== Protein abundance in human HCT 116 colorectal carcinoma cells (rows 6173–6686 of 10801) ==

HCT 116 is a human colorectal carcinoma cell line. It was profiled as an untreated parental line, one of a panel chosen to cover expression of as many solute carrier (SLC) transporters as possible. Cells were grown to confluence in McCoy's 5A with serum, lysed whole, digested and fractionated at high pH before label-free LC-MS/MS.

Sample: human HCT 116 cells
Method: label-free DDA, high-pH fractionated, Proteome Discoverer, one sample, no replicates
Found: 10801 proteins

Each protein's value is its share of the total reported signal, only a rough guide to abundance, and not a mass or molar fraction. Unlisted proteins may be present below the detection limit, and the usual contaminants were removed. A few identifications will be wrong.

gene,description,abundance (ppm)
LRP4,Low-density lipoprotein receptor-related protein 4,7.3
ERCC1,DNA excision repair protein ERCC-1,7.3
LCMT2,tRNA wybutosine-synthesizing protein 4,7.3
CBR4,3-oxoacyl-[acyl-carrier-protein] reductase,7.3
SLC7A6OS,Probable RNA polymerase II nuclear localization protein SLC7A6OS,7.3
KBTBD6,Kelch repeat and BTB domain-containing protein 6,7.3
ZFYVE1,Zinc finger FYVE domain-containing protein 1,7.3
MICA,MHC class I polypeptide-related sequence A,7.2
POMGNT2,"Protein O-linked-mannose beta-1,4-N-acetylglucosaminyltransferase 2",7.2
SFT2D2,Vesicle transport protein SFT2B,7.2
FBXO9,F-box only protein 9,7.2
TRIM38,E3 ubiquitin-protein ligase TRIM38,7.2
RAPGEF1,Rap guanine nucleotide exchange factor 1,7.2
BAZ2B,Bromodomain adjacent to zinc finger domain protein 2B,7.2
COL18A1,Collagen alpha-1(XVIII) chain,7.2
NAGPA,N-acetylglucosamine-1-phosphodiester alpha-N-acetylglucosaminidase,7.2
MTHFSD,Methenyltetrahydrofolate synthase domain-containing protein,7.2
MSX2,Homeobox protein MSX-2,7.2
PCOLCE,Procollagen C-endopeptidase enhancer 1,7.2
DNAJB2,DnaJ homolog subfamily B member 2,7.2
OSBPL5,Oxysterol-binding protein-related protein 5,7.2
FBXO6,F-box only protein 6,7.2
NET1,Neuroepithelial cell-transforming gene 1 protein,7.2
RADX,RPA-related protein RADX,7.2
TMUB2,Transmembrane and ubiquitin-like domain-containing protein 2,7.2
UNC13D,Protein unc-13 homolog D,7.1
PHYH,"Phytanoyl-CoA dioxygenase, peroxisomal",7.1
SEL1L3,Protein sel-1 homolog 3,7.1
PTPRE,Receptor-type tyrosine-protein phosphatase epsilon,7.1
SATB1,DNA-binding protein SATB1,7.1
GALNT10,Polypeptide N-acetylgalactosaminyltransferase 10,7.1
TIMM22,Mitochondrial import inner membrane translocase subunit Tim22,7.1
GMDS,"GDP-mannose 4,6 dehydratase",7.1
DPH6,Diphthine--ammonia ligase,7.1
RCBTB1,RCC1 and BTB domain-containing protein 1,7.1
HMGXB4,HMG domain-containing protein 4,7.1
PDK2,"[Pyruvate dehydrogenase (acetyl-transferring)] kinase isozyme 2, mitochondrial",7.1
RPL36AL,Ribosomal protein eL42-like,7.1
MEF2C,Myocyte-specific enhancer factor 2C,7.1
ODAD2,Outer dynein arm-docking complex subunit 2,7.1
MBTPS1,Membrane-bound transcription factor site-1 protease,7.1
MED19,Mediator of RNA polymerase II transcription subunit 19,7.1
TATDN3,Deoxyribonuclease TATDN3,7.1
XPR1,Solute carrier family 53 member 1,7.1
IGF1R,Insulin-like growth factor 1 receptor,7.1
CCDC117,Coiled-coil domain-containing protein 117,7.1
RAB33B,Ras-related protein Rab-33B,7.1
SEMA7A,Semaphorin-7A,7.1
RABGAP1L,Rab GTPase-activating protein 1-like,7.1
SNX21,Sorting nexin-21,7.1
HDAC4,Histone deacetylase 4,7.1
CRTC1,CREB-regulated transcription coactivator 1,7
FSTL1,Follistatin-related protein 1,7
EPHA1,Ephrin type-A receptor 1,7
MLLT10,Protein AF-10,7
SLC33A1,Acetyl-coenzyme A transporter 1,7
ZBTB24,Zinc finger and BTB domain-containing protein 24,7
MTFP1,Mitochondrial fission process protein 1,7
Mgu,Uroporphyrinogen-III synthase,7
UBIAD1,UbiA prenyltransferase domain-containing protein 1,7
PKNOX1,Homeobox protein PKNOX1,7
BRCA2,Breast cancer type 2 susceptibility protein,7
EXPH5,Exophilin-5,7
M1AP,Meiosis 1 arrest protein,7
TTC7A,Tetratricopeptide repeat protein 7A,7
THEM4,Acyl-coenzyme A thioesterase THEM4,7
FEM1B,Protein fem-1 homolog B,7
PHF20L1,PHD finger protein 20-like protein 1,7
SYTL1,Synaptotagmin-like protein 1,7
RAD17,Cell cycle checkpoint protein RAD17,7
ZNF845,Zinc finger protein 845,7
RELL1,RELT-like protein 1,7
APOBEC3C,DNA dC->dU-editing enzyme APOBEC-3C,7
ATP11C,Phospholipid-transporting ATPase IG,7
RAB43,Ras-related protein Rab-43,7
TARS3,"Threonine--tRNA ligase 2, cytoplasmic",7
COA1,Cytochrome c oxidase assembly factor 1 homolog,7
RNF185,E3 ubiquitin-protein ligase RNF185,7
WNT16,Protein Wnt-16,7
ULBP2,UL16-binding protein 2,7
STAMBPL1,AMSH-like protease,6.9
NDUFAF6,"NADH dehydrogenase (ubiquinone) complex I, assembly factor 6",6.9
IRAK4,Interleukin-1 receptor-associated kinase 4,6.9
KLHL21,Kelch-like protein 21,6.9
ANKRD44,Serine/threonine-protein phosphatase 6 regulatory ankyrin repeat subunit B,6.9
AXIN1,Axin-1,6.9
TRPT1,tRNA 2'-phosphotransferase 1,6.9
RFWD3,E3 ubiquitin-protein ligase RFWD3,6.9
ZBTB43,Zinc finger and BTB domain-containing protein 43,6.9
ICA1,Islet cell autoantigen 1,6.9
EDEM1,ER degradation-enhancing alpha-mannosidase-like protein 1,6.9
IFT25,Intraflagellar transport protein 25 homolog,6.9
TCF3,Transcription factor E2-alpha,6.9
RRAGA,Ras-related GTP-binding protein A,6.9
NECTIN4,Nectin-4,6.9
GTF3A,Transcription factor IIIA,6.9
TRPV2,Transient receptor potential cation channel subfamily V member 2,6.9
GARRE1,Granule associated Rac and RHOG effector protein 1,6.9
ING5,Inhibitor of growth protein 5,6.9
GSDME,Gasdermin-E,6.9
TPBG,Trophoblast glycoprotein,6.9
B4GALT3,"Beta-1,4-galactosyltransferase 3",6.9
PMF1,Polyamine-modulated factor 1,6.9
ZNF512B,Zinc finger protein 512B,6.9
ARHGAP19,Rho GTPase-activating protein 19,6.9
AP5B1,AP-5 complex subunit beta-1,6.9
MAN2B2,Epididymis-specific alpha-mannosidase,6.9
PRMT9,Protein arginine N-methyltransferase 9,6.9
MT-CO3,Cytochrome c oxidase subunit 3,6.8
MRM2,"rRNA methyltransferase 2, mitochondrial",6.8
ZBED1,E3 SUMO-protein ligase ZBED1,6.8
CWF19L2,CWF19-like protein 2,6.8
ARAP3,"Arf-GAP with Rho-GAP domain, ANK repeat and PH domain-containing protein 3",6.8
SLC26A2,Sulfate transporter,6.8
SPHK2,Sphingosine kinase 2,6.8
CASP4,Caspase-4,6.8
SH2B1,SH2B adapter protein 1,6.8
POLR2J,DNA-directed RNA polymerase II subunit RPB11-a,6.8
NRBF2,Nuclear receptor-binding factor 2,6.8
MTG1,Mitochondrial ribosome-associated GTPase 1,6.8
TCF7L2,Transcription factor 7-like 2,6.8
BBLN,Bublin coiled-coil protein,6.8
MAGED1,Melanoma-associated antigen D1,6.8
GSTT2B,Glutathione S-transferase theta-2B,6.8
MED30,Mediator of RNA polymerase II transcription subunit 30,6.8
AMOT,Angiomotin,6.8
KYAT1,Kynurenine--oxoglutarate transaminase 1,6.8
KIF5C,Kinesin heavy chain isoform 5C,6.8
PSEN1,Presenilin-1,6.8
SYK,Tyrosine-protein kinase SYK,6.7
MOCOS,Molybdenum cofactor sulfurase,6.7
ANKRD54,Ankyrin repeat domain-containing protein 54,6.7
VAMP2,Vesicle-associated membrane protein 2,6.7
TBC1D9,TBC1 domain family member 9,6.7
UQCC6,Ubiquinol-cytochrome c reductase complex assembly factor 6,6.7
KIF7,Kinesin-like protein KIF7,6.7
FAS,Tumor necrosis factor receptor superfamily member 6,6.7
PPFIA3,Liprin-alpha-3,6.7
LPXN,Leupaxin,6.7
FASTKD3,"FAST kinase domain-containing protein 3, mitochondrial",6.7
YOD1,Ubiquitin thioesterase OTU1,6.7
MBD1,Methyl-CpG-binding domain protein 1,6.7
PIAS1,E3 SUMO-protein ligase PIAS1,6.7
POLR1H,DNA-directed RNA polymerase I subunit RPA12,6.7
FAM83F,Protein FAM83F,6.7
CSNK1G1,Casein kinase I isoform gamma-1,6.7
C5orf24,UPF0461 protein C5orf24,6.7
ANKIB1,Ankyrin repeat and IBR domain-containing protein 1,6.7
PRR5,Proline-rich protein 5,6.7
SLC35F2,Solute carrier family 35 member F2,6.7
ITPKA,Inositol-trisphosphate 3-kinase A,6.7
ATF1,Cyclic AMP-dependent transcription factor ATF-1,6.7
PMP2,Myelin P2 protein,6.7
LIN28B,Protein lin-28 homolog B,6.6
PRKAB1,5'-AMP-activated protein kinase subunit beta-1,6.6
TSEN15,tRNA-splicing endonuclease subunit Sen15,6.6
CEP95,Centrosomal protein of 95 kDa,6.6
ZFP36L1,mRNA decay activator protein ZFP36L1,6.6
TUFT1,Tuftelin,6.6
MARCHF7,E3 ubiquitin-protein ligase MARCHF7,6.6
C1orf43,Protein C1orf43,6.6
CRBN,Protein cereblon,6.6
SEC14L4,SEC14-like protein 4,6.6
TSR2,Pre-rRNA-processing protein TSR2 homolog,6.6
MAP2K5,Dual specificity mitogen-activated protein kinase kinase 5,6.6
HDAC8,Histone deacetylase 8,6.6
PRDM2,PR domain zinc finger protein 2,6.6
ATP9A,Probable phospholipid-transporting ATPase IIA,6.6
WASHC2C,WASH complex subunit 2C,6.6
TEC,Tyrosine-protein kinase Tec,6.6
ZFAND3,AN1-type zinc finger protein 3,6.6
AGAP2,"Arf-GAP with GTPase, ANK repeat and PH domain-containing protein 2",6.6
PALM,Paralemmin-1,6.6
TP73,Tumor protein p73,6.6
GPN2,GPN-loop GTPase 2,6.6
MTFR1L,Mitochondrial fission regulator 1-like,6.6
MDP1,Magnesium-dependent phosphatase 1,6.6
B3GLCT,"Beta-1,3-glucosyltransferase",6.6
MED7,Mediator of RNA polymerase II transcription subunit 7,6.5
TACSTD2,Tumor-associated calcium signal transducer 2,6.5
PPM1D,Protein phosphatase 1D,6.5
LMCD1,LIM and cysteine-rich domains protein 1,6.5
TOM1L2,TOM1-like protein 2,6.5
ADAP1,Arf-GAP with dual PH domain-containing protein 1,6.5
UNC5B,Netrin receptor UNC5B,6.5
ABHD17B,Alpha/beta hydrolase domain-containing protein 17B,6.5
PRKACB,cAMP-dependent protein kinase catalytic subunit beta,6.5
AHR,Aryl hydrocarbon receptor,6.5
LZTS1,Leucine zipper putative tumor suppressor 1,6.5
COQ10B,"Coenzyme Q-binding protein COQ10 homolog B, mitochondrial",6.5
CLSTN1,Calsyntenin-1,6.5
CCNY,Cyclin-Y,6.5
USP40,Ubiquitin carboxyl-terminal hydrolase 40,6.5
TXNIP,Thioredoxin-interacting protein,6.5
GALNS,N-acetylgalactosamine-6-sulfatase,6.5
DFFB,DNA fragmentation factor subunit beta,6.5
TEAD1,Transcriptional enhancer factor TEF-1,6.5
TOPORS,E3 ubiquitin-protein ligase Topors,6.5
SH3D19,SH3 domain-containing protein 19,6.5
BSPRY,B box and SPRY domain-containing protein,6.5
ATP11B,Phospholipid-transporting ATPase IF,6.5
BLOC1S5,Biogenesis of lysosome-related organelles complex 1 subunit 5,6.5
PTS,6-pyruvoyl tetrahydrobiopterin synthase,6.5
LENG1,Leukocyte receptor cluster member 1,6.5
SLC9A6,Sodium/hydrogen exchanger 6,6.5
KLF5,Krueppel-like factor 5,6.5
FGFR1OP2,FGFR1 oncogene partner 2,6.5
GEMIN7,Gem-associated protein 7,6.5
JADE2,E3 ubiquitin-protein ligase Jade-2,6.5
MAFG,Transcription factor MafG,6.5
MCF2L,Guanine nucleotide exchange factor DBS,6.5
CAMKK1,Calcium/calmodulin-dependent protein kinase kinase 1,6.5
ENTPD6,Ectonucleoside triphosphate diphosphohydrolase 6,6.5
WDR24,GATOR2 complex protein WDR24,6.5
RIC8B,Chaperone Ric-8B,6.4
ACOT8,Acyl-coenzyme A thioesterase 8,6.4
TMEM256,Transmembrane protein 256,6.4
MARK1,Serine/threonine-protein kinase MARK1,6.4
SFT2D3,Vesicle transport protein SFT2C,6.4
ZNF516,Zinc finger protein 516,6.4
PRKAA2,5'-AMP-activated protein kinase catalytic subunit alpha-2,6.4
TK2,"Thymidine kinase 2, mitochondrial",6.4
TXNL4A,Thioredoxin-like protein 4A,6.4
PTBP2,Polypyrimidine tract-binding protein 2,6.4
CLK2,Dual specificity protein kinase CLK2,6.4
BPGM,Bisphosphoglycerate mutase,6.4
ATXN7,Ataxin-7,6.4
CIB1,Calcium and integrin-binding protein 1,6.4
EBF2,Transcription factor COE2,6.4
COPRS,Coordinator of PRMT5 and differentiation stimulator,6.4
PHF1,PHD finger protein 1,6.4
UBE2B,Ubiquitin-conjugating enzyme E2 B,6.4
RMI2,RecQ-mediated genome instability protein 2,6.4
PLGRKT,Plasminogen receptor (KT),6.4
RAB27A,Ras-related protein Rab-27A,6.4
PDK3,"[Pyruvate dehydrogenase (acetyl-transferring)] kinase isozyme 3, mitochondrial",6.4
ATP6V0D2,V-type proton ATPase subunit d 2,6.4
ARL8B,ADP-ribosylation factor-like protein 8B,6.3
PTCD2,"Pentatricopeptide repeat-containing protein 2, mitochondrial",6.3
PTTG1,Securin,6.3
ZNF146,Zinc finger protein OZF,6.3
SREBF1,Sterol regulatory element-binding protein 1,6.3
LRP6,Low-density lipoprotein receptor-related protein 6,6.3
KCT2,Keratinocyte-associated transmembrane protein 2,6.3
CLTCL1,Clathrin heavy chain 2,6.3
ZFYVE26,Zinc finger FYVE domain-containing protein 26,6.3
H2AC14,Histone H2A type 1-J,6.3
TMEM222,Transmembrane protein 222,6.3
SEPHS2,"Selenide, water dikinase 2",6.3
SNX13,Sorting nexin-13,6.3
SAMD4A,Protein Smaug homolog 1,6.3
TAF3,Transcription initiation factor TFIID subunit 3,6.3
FPGT,Fucose-1-phosphate guanylyltransferase,6.3
SARDH,"Sarcosine dehydrogenase, mitochondrial",6.3
GTF2A2,Transcription initiation factor IIA subunit 2,6.3
C4A,Complement C4-A,6.3
MANEA,"Glycoprotein endo-alpha-1,2-mannosidase",6.3
KDM2B,Lysine-specific demethylase 2B,6.3
PBX2,Pre-B-cell leukemia transcription factor 2,6.3
FCSK,L-fucose kinase,6.3
ZNF280D,Zinc finger protein 280D,6.3
AP4M1,AP-4 complex subunit mu-1,6.3
LAMTOR2,Ragulator complex protein LAMTOR2,6.3
GAB2,GRB2-associated-binding protein 2,6.3
CDKN1A,Cyclin-dependent kinase inhibitor 1,6.3
RBMXL1,"RNA binding motif protein, X-linked-like-1",6.3
RNF138,E3 ubiquitin-protein ligase RNF138,6.2
SREBF2,Sterol regulatory element-binding protein 2,6.2
AMACR,Alpha-methylacyl-CoA racemase,6.2
TBC1D20,TBC1 domain family member 20,6.2
GRK5,G protein-coupled receptor kinase 5,6.2
PLSCR3,Phospholipid scramblase 3,6.2
NPRL2,GATOR1 complex protein NPRL2,6.2
ADARB1,Double-stranded RNA-specific editase 1,6.2
TMEM126B,"Complex I assembly factor TMEM126B, mitochondrial",6.2
UBE2E2,Ubiquitin-conjugating enzyme E2 E2,6.2
EPC1,Enhancer of polycomb homolog 1,6.2
SLC38A9,Neutral amino acid transporter 9,6.2
RGP1,RAB6A-GEF complex partner protein 2,6.2
PAN3,PAN2-PAN3 deadenylation complex subunit PAN3,6.2
MAN2A2,Alpha-mannosidase 2x,6.2
CYBC1,Cytochrome b-245 chaperone 1,6.2
SMURF1,E3 ubiquitin-protein ligase SMURF1,6.2
WNK2,Serine/threonine-protein kinase WNK2,6.2
CRCP,DNA-directed RNA polymerase III subunit RPC9,6.2
MUC5B,Mucin-5B,6.2
CEP89,Centrosomal protein of 89 kDa,6.2
BRMS1L,Breast cancer metastasis-suppressor 1-like protein,6.2
CBLC,E3 ubiquitin-protein ligase CBL-C,6.2
RAD54L,DNA repair and recombination protein RAD54-like,6.2
ZBTB8OS,Protein archease,6.2
SPRYD4,SPRY domain-containing protein 4,6.2
BCL9,B-cell CLL/lymphoma 9 protein,6.2
PRXL2B,Prostamide/prostaglandin F synthase,6.2
GPRC5C,G-protein coupled receptor family C group 5 member C,6.2
ADCY3,Adenylate cyclase type 3,6.2
METTL8,"tRNA N(3)-cytidine methyltransferase METTL8, mitochondrial",6.1
PIGR,Polymeric immunoglobulin receptor,6.1
CTBS,Di-N-acetylchitobiase,6.1
RAD51AP1,RAD51-associated protein 1,6.1
CEP112,Centrosomal protein of 112 kDa,6.1
POU2F1,"POU domain, class 2, transcription factor 1",6.1
DMXL2,DmX-like protein 2,6.1
KIFAP3,Kinesin-associated protein 3,6.1
DENND2B,DENN domain-containing protein 2B,6.1
UBN1,Ubinuclein-1,6.1
PHACTR2,Phosphatase and actin regulator 2,6.1
PTTG1IP,Pituitary tumor-transforming gene 1 protein-interacting protein,6.1
SNX29,Sorting nexin-29,6.1
ARHGEF28,Rho guanine nucleotide exchange factor 28,6.1
CHCHD5,Coiled-coil-helix-coiled-coil-helix domain-containing protein 5,6.1
NADSYN1,Glutamine-dependent NAD(+) synthetase,6.1
GEMIN8,Gem-associated protein 8,6.1
MEA1,Male-enhanced antigen 1,6.1
DGUOK,"Deoxyguanosine kinase, mitochondrial",6.1
RCCD1,RCC1 domain-containing protein 1,6.1
DTWD1,tRNA-uridine aminocarboxypropyltransferase 1,6.1
SNAPC3,snRNA-activating protein complex subunit 3,6.1
KDM6A,Lysine-specific demethylase 6A,6.1
SLC31A1,High affinity copper uptake protein 1,6.1
YIPF4,Protein YIPF4,6.1
SYTL2,Synaptotagmin-like protein 2,6.1
PGS1,"CDP-diacylglycerol--glycerol-3-phosphate 3-phosphatidyltransferase, mitochondrial",6
SPIDR,DNA repair-scaffolding protein,6
FOXP1,Forkhead box protein P1,6
CDK8,Cyclin-dependent kinase 8,6
UPRT,Uracil phosphoribosyltransferase homolog,6
CALCOCO1,Calcium-binding and coiled-coil domain-containing protein 1,6
C2orf72,Uncharacterized protein C2orf72,6
HSPA1L,Heat shock 70 kDa protein 1-like,6
CLOCK,Circadian locomoter output cycles protein kaput,6
IPPK,Inositol-pentakisphosphate 2-kinase,6
TTC14,Tetratricopeptide repeat protein 14,6
MYBL2,Myb-related protein B,6
LRP8,Low-density lipoprotein receptor-related protein 8,6
SIRT3,"NAD-dependent protein deacetylase sirtuin-3, mitochondrial",6
CYP4X1,Cytochrome P450 4X1,6
CHST3,Carbohydrate sulfotransferase 3,6
PEX16,Peroxisomal membrane protein PEX16,6
RIPK4,Receptor-interacting serine/threonine-protein kinase 4,6
MED21,Mediator of RNA polymerase II transcription subunit 21,6
EML1,Echinoderm microtubule-associated protein-like 1,6
PPP1R37,Protein phosphatase 1 regulatory subunit 37,6
ANKRD26,Ankyrin repeat domain-containing protein 26,6
ARG1,Arginase-1,6
BTBD2,BTB/POZ domain-containing protein 2,6
HOXB4,Homeobox protein Hox-B4,6
ST14,Suppressor of tumorigenicity 14 protein,5.9
UBE2F,NEDD8-conjugating enzyme UBE2F,5.9
PPP2R5C,Serine/threonine-protein phosphatase 2A 56 kDa regulatory subunit gamma isoform,5.9
CYTH1,Cytohesin-1,5.9
PXDN,Peroxidasin homolog,5.9
S100A2,Protein S100-A2,5.9
KCTD12,BTB/POZ domain-containing protein KCTD12,5.9
ERICH5,Glutamate-rich protein 5,5.9
ATP2A3,Sarcoplasmic/endoplasmic reticulum calcium ATPase 3,5.9
PEX13,Peroxisomal membrane protein PEX13,5.9
TTC39C,Tetratricopeptide repeat protein 39C,5.9
STAP2,Signal-transducing adaptor protein 2,5.9
ANKRD39,Ankyrin repeat domain-containing protein 39,5.9
TMEM237,Transmembrane protein 237,5.9
GPD1,"Glycerol-3-phosphate dehydrogenase [NAD(+)], cytoplasmic",5.9
DOCK11,Dedicator of cytokinesis protein 11,5.9
RAB5B,Ras-related protein Rab-5B,5.9
ADGRG6,Adhesion G-protein coupled receptor G6,5.9
CCDC71,Coiled-coil domain-containing protein 71,5.9
EEF2KMT,Protein-lysine N-methyltransferase EEF2KMT,5.9
XPA,DNA repair protein complementing XP-A cells,5.9
NAA40,N-alpha-acetyltransferase 40,5.9
MIGA1,Mitoguardin 1,5.9
RUFY2,RUN and FYVE domain-containing protein 2,5.9
SPPL2A,Signal peptide peptidase-like 2A,5.9
RFFL,E3 ubiquitin-protein ligase rififylin,5.9
ELAPOR1,Endosome/lysosome-associated apoptosis and autophagy regulator 1,5.9
BBS1,BBSome complex member BBS1,5.9
CYTH2,Cytohesin-2,5.8
PLEKHF1,Pleckstrin homology domain-containing family F member 1,5.8
PDZD11,PDZ domain-containing protein 11,5.8
ICA1L,Islet cell autoantigen 1-like protein,5.8
C1orf174,UPF0688 protein C1orf174,5.8
MED29,Mediator of RNA polymerase II transcription subunit 29,5.8
PHLPP1,PH domain leucine-rich repeat-containing protein phosphatase 1,5.8
MTMR14,"Phosphatidylinositol-3,5-bisphosphate 3-phosphatase MTMR14",5.8
PWWP3A,PWWP domain-containing DNA repair factor 3A,5.8
CHPF2,Chondroitin sulfate glucuronyltransferase,5.8
Q6ZSR9,Uncharacterized protein FLJ45252,5.8
ESRRA,Steroid hormone receptor ERR1,5.8
PCBP4,Poly(rC)-binding protein 4,5.8
ARMCX2,Armadillo repeat-containing X-linked protein 2,5.8
SUPT20H,Transcription factor SPT20 homolog,5.8
PER2,Period circadian protein homolog 2,5.8
ARHGAP39,Rho GTPase-activating protein 39,5.8
SLC35E1,Solute carrier family 35 member E1,5.8
TTC3,E3 ubiquitin-protein ligase TTC3,5.8
PPP1R9A,Neurabin-1,5.8
CCNT2,Cyclin-T2,5.8
POC1A,POC1 centriolar protein homolog A,5.8
REPS2,RalBP1-associated Eps domain-containing protein 2,5.8
CDCA4,Cell division cycle-associated protein 4,5.8
MED28,Mediator of RNA polymerase II transcription subunit 28,5.8
SIK2,Serine/threonine-protein kinase SIK2,5.8
SEMA4C,Semaphorin-4C,5.8
POLR3H,DNA-directed RNA polymerase III subunit RPC8,5.8
MIEN1,Migration and invasion enhancer 1,5.7
UQCRFS1,"Cytochrome b-c1 complex subunit Rieske, mitochondrial",5.7
CAPN15,Calpain-15,5.7
L3MBTL2,Lethal(3)malignant brain tumor-like protein 2,5.7
AGTPBP1,Cytosolic carboxypeptidase 1,5.7
MLXIP,MLX-interacting protein,5.7
ZCCHC17,Zinc finger CCHC domain-containing protein 17,5.7
TXNL4B,Thioredoxin-like protein 4B,5.7
CENPH,Centromere protein H,5.7
STARD3,StAR-related lipid transfer protein 3,5.7
DENND6A,Protein DENND6A,5.7
GPSM1,G-protein-signaling modulator 1,5.7
ZBTB1,Zinc finger and BTB domain-containing protein 1,5.7
TDRKH,Tudor and KH domain-containing protein,5.7
SOCS6,Suppressor of cytokine signaling 6,5.7
LMTK2,Serine/threonine-protein kinase LMTK2,5.7
MUS81,Structure-specific endonuclease subunit MUS81,5.7
SP2,Transcription factor Sp2,5.7
CARD19,Caspase recruitment domain-containing protein 19,5.7
NTSR1,Neurotensin receptor type 1,5.7
ATG13,Autophagy-related protein 13,5.7
UQCC1,Ubiquinol-cytochrome c reductase complex assembly factor 1,5.7
ARL8A,ADP-ribosylation factor-like protein 8A,5.7
NDUFAF5,"Arginine-hydroxylase NDUFAF5, mitochondrial",5.7
C14orf119,Uncharacterized protein C14orf119,5.7
LDLRAP1,Low density lipoprotein receptor adapter protein 1,5.7
MTERF1,"Transcription termination factor 1, mitochondrial",5.6
DCAF12,DDB1- and CUL4-associated factor 12,5.6
LENG9,Leukocyte receptor cluster member 9,5.6
MGLL,Monoglyceride lipase,5.6
GXYLT1,Glucoside xylosyltransferase 1,5.6
AP5Z1,AP-5 complex subunit zeta-1,5.6
ZBTB7B,Zinc finger and BTB domain-containing protein 7B,5.6
RASEF,Ras and EF-hand domain-containing protein,5.6
LRIG3,Leucine-rich repeats and immunoglobulin-like domains protein 3,5.6
CDKN3,Cyclin-dependent kinase inhibitor 3,5.6
GLRX,Glutaredoxin-1,5.6
C7orf25,UPF0415 protein C7orf25,5.6
WASHC3,WASH complex subunit 3,5.6
RALGAPA2,Ral GTPase-activating protein subunit alpha-2,5.6
WIPI1,WD repeat domain phosphoinositide-interacting protein 1,5.6
SLC29A3,Equilibrative nucleoside transporter 3,5.6
MT-ND5,NADH-ubiquinone oxidoreductase chain 5,5.6
MIB2,E3 ubiquitin-protein ligase MIB2,5.6
BACH1,Transcription regulator protein BACH1,5.6
ITGB8,Integrin beta-8,5.6
B4GALT1,"Beta-1,4-galactosyltransferase 1",5.6
COBL,Protein cordon-bleu,5.6
TMEM263,Transmembrane protein 263,5.6
SLC25A25,Mitochondrial adenyl nucleotide antiporter SLC25A25,5.6
ANGEL1,Protein angel homolog 1,5.6
PACS2,Phosphofurin acidic cluster sorting protein 2,5.6
UBE2G1,Ubiquitin-conjugating enzyme E2 G1,5.6
UVRAG,UV radiation resistance-associated gene protein,5.5
ODF2,Outer dense fiber protein 2,5.5
ZNF174,Zinc finger protein 174,5.5
HENMT1,Small RNA 2'-O-methyltransferase,5.5
ARMC5,Armadillo repeat-containing protein 5,5.5
TGFB1I1,Transforming growth factor beta-1-induced transcript 1 protein,5.5
ARHGAP45,Rho GTPase-activating protein 45,5.5
TREX1,Three-prime repair exonuclease 1,5.5
MDM4,Protein Mdm4,5.5
GPATCH11,G patch domain-containing protein 11,5.5
LOXL3,Lysyl oxidase homolog 3,5.5
ZEB2,Zinc finger E-box-binding homeobox 2,5.5
GEN1,Flap endonuclease GEN homolog 1,5.5
PPTC7,Protein phosphatase PTC7 homolog,5.5
RHOB,Rho-related GTP-binding protein RhoB,5.5
FAM234A,Protein FAM234A,5.5
ZNF652,Zinc finger protein 652,5.5
DLC1,Rho GTPase-activating protein 7,5.5
BOLA3,BolA-like protein 3,5.5
WDR35,WD repeat-containing protein 35,5.5
SUMF1,Formylglycine-generating enzyme,5.5
ALKBH6,Probable RNA/DNA demethylase ALKBH6,5.5
RC3H2,Roquin-2,5.5
TBC1D22B,TBC1 domain family member 22B,5.5
CCDC85B,Coiled-coil domain-containing protein 85B,5.5
PEDS1,Plasmanylethanolamine desaturase 1,5.5
PARVB,Beta-parvin,5.5
MAFF,Transcription factor MafF,5.5
MCRIP2,MAPK regulated corepressor interacting protein 2,5.5
ACP6,Lysophosphatidic acid phosphatase type 6,5.5
POLI,DNA polymerase iota,5.5
SIGIRR,Single Ig IL-1-related receptor,5.5
RHBDD1,Rhomboid-related protein 4,5.5
LOX,Protein-lysine 6-oxidase,5.5
SNRNP48,U11/U12 small nuclear ribonucleoprotein 48 kDa protein,5.4
FOXRED2,FAD-dependent oxidoreductase domain-containing protein 2,5.4
ZBTB33,Transcriptional regulator Kaiso,5.4
NAT1,Arylamine N-acetyltransferase 1,5.4
NAAA,N-acylethanolamine-hydrolyzing acid amidase,5.4
DCP2,m7GpppN-mRNA hydrolase,5.4
HEMK2,Methyltransferase HEMK2,5.4
CD40,Tumor necrosis factor receptor superfamily member 5,5.4
PCYOX1L,Prenylcysteine oxidase 1-like,5.4
DHRS3,Short-chain dehydrogenase/reductase 3,5.4
NPRL3,GATOR1 complex protein NPRL3,5.4
NID1,Nidogen-1,5.4
COL17A1,Collagen alpha-1(XVII) chain,5.4
RELB,Transcription factor RelB,5.4
AKT3,RAC-gamma serine/threonine-protein kinase,5.4
PIGX,"GPI alpha-1,4-mannosyltransferase I, stabilizing subunit",5.4
TMBIM1,Protein lifeguard 3,5.4
PDE4A,"3',5'-cyclic-AMP phosphodiesterase 4A",5.4
HASPIN,Serine/threonine-protein kinase haspin,5.4
TRMT61B,"tRNA (adenine(58)-N(1))-methyltransferase, mitochondrial",5.4
CCDC138,Coiled-coil domain-containing protein 138,5.4
CCDC82,Coiled-coil domain-containing protein 82,5.4
FERRY3,Ferry endosomal RAB5 effector complex subunit 3,5.4
SDC4,Syndecan-4,5.4